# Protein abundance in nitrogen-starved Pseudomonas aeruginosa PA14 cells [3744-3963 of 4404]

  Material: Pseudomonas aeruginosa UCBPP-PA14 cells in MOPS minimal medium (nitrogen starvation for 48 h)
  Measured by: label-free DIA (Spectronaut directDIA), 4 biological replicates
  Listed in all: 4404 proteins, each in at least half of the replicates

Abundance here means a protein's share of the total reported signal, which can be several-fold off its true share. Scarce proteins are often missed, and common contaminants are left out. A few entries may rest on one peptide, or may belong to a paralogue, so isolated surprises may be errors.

symbol	name	amount (ppm)
PA14_48030	Putative methyl-accepting chemotaxis transducer	1.9
fecR	Putative transmembrane sensor protein, FecR	1.9
PA14_16990	Uncharacterized protein	1.9
recO	DNA repair protein RecO	1.9
PA14_01790	Putative nucleoside 2-deoxyribosyltransferase	1.9
PA14_61170	Putative transmembrane protein	1.9
PA14_36100	Putative pyridoxal phosphate biosynthesis protein	1.9
PA14_18960	Tli4_C domain-containing protein	1.9
antB	Anthranilate dioxygenase small subunit	1.9
kdpB	Potassium-transporting ATPase ATP-binding subunit	1.9
PA14_05500	Putative cytochrome b561	1.8
PA14_67630	Putative small-conductance mechanosensitive channel	1.8
pqqD	PqqA binding protein	1.8
PA14_23130	Putative sensory box/GGDEF domain protein	1.8
PA14_63650	DMT family transporter	1.8
catI	3-oxoadipate CoA-transferase	1.8
glcE	Glycolate oxidase subunit GlcE	1.8
PA14_19320	Phospholipase	1.8
PA14_00650	Cupin domain-containing protein	1.8
mgtC	Protein MgtC	1.8
ygiR	UPF0313 protein PA14_65080	1.8
PA14_45700	TPM_phosphatase domain-containing protein	1.8
creD	Inner membrane protein CreD	1.8
PA14_02150	Putative serine phosphatase	1.8
PA14_51200	ChsH2 C-terminal OB-fold domain-containing protein	1.8
ybiF	Putative membrane protein	1.8
napF	Ferredoxin-type protein NapF	1.8
PA14_30380	Putative DsrH family protein	1.8
pslJ	O-antigen ligase-related domain-containing protein	1.8
PA14_06400	Putative transcriptional regulator, LysR family	1.8
phzE1	Phenazine biosynthesis protein PhzE	1.7
opdB	Putative porin	1.7
morB	Morphinone reductase	1.7
PA14_04050	Putative proline hydroxylase	1.7
algF	Alginate biosynthesis protein AlgF	1.7
benE	Putative benzoate transporter	1.7
feoA	Putative iron transport protein	1.7
rnfD	Ion-translocating oxidoreductase complex subunit D	1.7
PA14_11490	TIGR02281 family clan AA aspartic protease	1.7
PA14_35240	CTP synthase (glutamine hydrolyzing)	1.7
PA14_20100	Putative ABC-type multidrug transport system, permease component	1.7
PA14_59190	Uncharacterized protein	1.7
yegH	Putative membrane protein, TerC family	1.7
aprA	Alkaline metalloproteinase	1.7
pchR	Transcriptional regulator PchR	1.7
PA14_17380	Putative transcriptional regulator, LysR family	1.6
PA14_37100	Putative dehydrogenase	1.6
PA14_40340	Uncharacterized protein	1.6
PA14_63300	Nucleotide pyrophosphohydrolase	1.6
PA14_48200	Putative enoyl-CoA hydratase/isomerase	1.6
PA14_43310	DUF4893 domain-containing protein	1.6
yeaM	Putative transcriptional regulator araC family	1.6
PA14_61000	CopD domain-containing protein	1.6
PA14_09610	Lactamase_B domain-containing protein	1.6
braB	Branched-chain amino acid transport system carrier protein	1.6
PA14_51890	4HBT domain-containing protein	1.6
PA14_67550	Putative transcriptional regulator	1.6
PA14_72710	Putative amino acid transporter	1.6
plcR	Phospholipase accessory protein PlcR	1.6
yhdG	tRNA-dihydrouridine synthase B	1.6
PA14_67650	DUF4124 domain-containing protein	1.6
PA14_40900	Putative short-chain dehydrogenase	1.6
hpaG2	Putative 4-hydroxyphenylacetate degradation bifunctional isomerase	1.6
PA14_68110	Putative multiple antibiotic resistance protein MarR	1.6
PA14_53780	Probable MFS transporter	1.5
PA14_40910	Putative LysR family transcriptional regulatory protein	1.5
PA14_48680	Putative flavoprotein involved in K+ transport	1.5
PA14_08220	Phage tail assembly chaperone	1.5
PA14_59050	Nucleoid-associated protein PA14_59050	1.5
mexC	Multidrug efflux RND membrane fusion protein	1.5
PA14_71280	Putative ferredoxin	1.5
PA14_45340	Heme exporter protein D	1.5
mtr	Tryptophan-specific transport protein	1.5
PA14_60630	Putative stomatin/prohibitin	1.5
PA14_48930	Attachment protein	1.5
PA14_72990	NADH:ubiquinone oxidoreductase	1.5
plcN	Phospholipase C	1.5
PA14_00860	Putative ATP-binding component of ABC transporter	1.5
PA14_54610	Putative transcriptional regulator	1.5
PA14_14210	DUF1963 domain-containing protein	1.5
PA14_11930	Putative membrane protein	1.5
mtlD	Mannitol dehydrogenase	1.5
PA14_44311	NAD_binding_4 domain-containing protein	1.5
PA14_43050	ImpA_N domain-containing protein	1.5
hisC2	Histidinol-phosphate aminotransferase	1.5
PA14_71170	Putative transcriptional regulator, AraC family	1.5
PA14_22510	Lipoyl-binding domain-containing protein	1.4
PA14_06930	Putative glutamine amidotransferase	1.4
PA14_29660	Putative membraine protein	1.4
pqqE	PqqA peptide cyclase	1.4
PA14_22100	Gp138_N domain-containing protein	1.4
gtdA	Gentisate 1,2-dioxygenase	1.4
PA14_49750	Probable MFS transporter	1.4
exoT	Exoenzyme T	1.4
PA14_12730	Possible isochorismatase family protein	1.4
PA14_32460	Putative transcriptional regulator	1.4
PA14_68460	Uncharacterized protein	1.4
nirD	Assimilatory nitrite reductase small subunit	1.4
PA14_71330	Putative transcriptional regulator	1.4
PA14_50060	GGDEF domain-containing protein	1.4
PA14_21780	Putative sodium/bile acid symporter	1.4
PA14_56110	Putative membrane protein	1.3
PA14_59230	Colicin immunity protein	1.3
PA14_00140	Probable queuosine precursor transporter	1.3
PA14_32290	Knr4/Smi1-like domain-containing protein	1.3
PA14_29770	Putative permease	1.3
trxB2	Thioredoxin reductase	1.3
glpQ	Glycerophosphoryl diester phosphodiesterase, periplasmic	1.3
PA14_45180	Putative oxidoreductase	1.3
fliJ	Flagellar FliJ protein	1.3
PA14_16620	Putative phophatase	1.3
coxG	Cytochrome c oxidase assembly protein CtaG	1.3
PA14_54570	DUF112 domain-containing protein	1.3
yicE	Putative xanthine/uracil permease family protein	1.3
glpF	Glycerol uptake facilitator protein	1.3
cobM	Precorrin-3 methylase	1.3
PA14_63380	GrpB family protein	1.3
dnr	Transcriptional regulator Dnr	1.3
PA14_47230	Putative MFS transporter	1.2
mdcC	Malonate decarboxylase acyl carrier protein	1.2
PA14_03330	Histidinol-phosphatase	1.2
flgC	Flagellar basal-body rod protein FlgC	1.2
estX	Putative esterase	1.2
PA14_25590	Putative hydrolase	1.2
PA14_35900	Putative dehydrogenase	1.2
yafB	Putative oxidoreductase, aldo/keto reductase family	1.2
PA14_33550	Putative ATP-binding component of ABC transporter	1.2
PA14_60790	Putative ABC transporter, ATP-binding protein	1.2
PA14_72770	DUF3301 domain-containing protein	1.2
PA14_12150	Probable epoxide hydrolase	1.2
PA14_71190	DUF1028 domain-containing protein	1.2
queE	7-carboxy-7-deazaguanine synthase	1.2
PA14_31450	Uncharacterized protein	1.2
flgB	Flagellar basal body rod protein FlgB	1.2
PA14_27990	Putative sialidase	1.2
PA14_55900	Putative pilus assembly protein	1.2
PA14_23480	Putative competence protein	1.1
PA14_56930	Methyltransf_25 domain-containing protein	1.1
PA14_01860	Putative transmembrane sensor	1.1
csuC	Putative pili assembly chaperone	1.1
cobC	Putative alpha-ribazole-5'-phosphate phosphatase	1.1
PA14_67210	Sel1 repeat family protein	1.1
PA14_46480	Putative transcriptional regulator	1.1
ddpX	D-alanyl-D-alanine dipeptidase	1.1
PA14_23190	Putative transcriptional regulator	1.1
flhF	Flagella-associated GTP-binding protein	1.1
wspC	Putative chemotaxis protein methyltransferase CheR	1.1
PA14_73100	DUF1850 domain-containing protein	1.1
PA14_43900	Lipoprotein	1.1
PA14_15080	Putative iron-regulated membrane protein	1.1
PA14_31610	Putative membrane protein, TerC family	1.1
PA14_10780	Ribosomal protein S3AE	1.1
PA14_24360	Autotransporter domain-containing protein	1.1
PA14_28500	Acetyl-CoA carboxylase alpha subunit	1.1
PA14_54760	DUF2157 domain-containing protein	1.1
PA14_24780	Putative ammonium transporter	1.1
PA14_45410	Putative FlhB domain protein	1.1
PA14_38020	Putative ntibiotic biosynthesis monooxygenase	1.1
PA14_55320	Porin	1.1
PA14_24190	Putative 1-aminocyclopropane-1-carboxylate deaminase	1.1
PA14_66450	DUF4442 domain-containing protein	1
lys	Putative lytic enzyme	1
PA14_53390	DegV domain-containing protein	1
PA14_50000	DUF2132 domain-containing protein	1
pslE	Lipopolysaccharide biosynthesis protein	1
PA14_62040	Putative paraquat-inducible protein	1
catB	Muconate cycloisomerase I	1
PA14_16750	Putative inner membrane protein	1
cobH	Precorrin isomerase CobH	1
exsA	Transcriptional regulator ExsA	1
PA14_00850	Putative permease	1
PA14_43420	Putative acyl-CoA dehydrogenase	1
PA14_16410	Putative MFS transporter	1
PA14_72040	Putative acyltransferase	1
PA14_32250	Secreted protein	0.99
PA14_24440	Putative lipoprotein	0.99
PA14_42900	Type VI secretion system membrane subunit TssM	0.98
PA14_04490	Methyltransf_21 domain-containing protein	0.97
pirR	Two-component response regulator	0.97
PA14_58880	Putative ATPase	0.96
PA14_48490	Putative peptidylarginine deiminase	0.95
mntH1	Divalent metal cation transporter MntH	0.94
PA14_59970	Uncharacterized protein	0.93
PA14_51610	Uncharacterized protein	0.93
PA14_38970	Histidine kinase	0.92
PA14_56430	Putative transcriptional regulator	0.92
cztS	Sensor protein	0.92
PA14_40790	Putative transcriptional regulator	0.91
PA14_57490	UPF0102 protein PA14_57490	0.91
pcaT	Dicarboxylic acid transporter PcaT	0.91
PA14_25050	Uncharacterized protein	0.91
PA14_01770	Putative nucleoside-binding outer membrane protein	0.91
PA14_73110	Putative transport protein	0.91
PA14_65090	GGDEF domain-containing protein	0.9
PA14_05650	Putative exported protein	0.9
PA14_08240	Putative tail length determination protein	0.89
PA14_49780	Probable fosfomycin resistance protein	0.88
PA14_68970	DUF4442 domain-containing protein	0.87
yaaU	Putative MFS transporter	0.87
PA14_61950	Uncharacterized protein	0.87
orfA	LapA_dom domain-containing protein	0.87
PA14_54040	Probable amino acid permease	0.87
gcl	Glyoxylate carboligase	0.86
PA14_03160	DUF4347 domain-containing protein	0.86
PA14_40350	Putative DNA helicase	0.85
PA14_69510	Transmembrane protein	0.85
rnfA	Ion-translocating oxidoreductase complex subunit A	0.85
PA14_41740	DUF4124 domain-containing protein	0.85
ureD	Urease accessory protein UreD	0.85
PA14_11530	Putative ABC transporter	0.85
PA14_02100	Thymidylate synthase	0.85
cobS	Adenosylcobinamide-GDP ribazoletransferase	0.85
PA14_35230	Putative efflux protein	0.84
PA14_04370	Putative MFS transporter	0.84
PA14_53690	Secreted protein	0.84
PA14_55780	Histidine kinase	0.84
PA14_58010	Tetratricopeptide repeat protein	0.84
PA14_70330	Putative oxidoreductase	0.84
PA14_40940	Probable membrane transporter protein	0.84
PA14_46630	Putative phenazine biosynthesis protein	0.84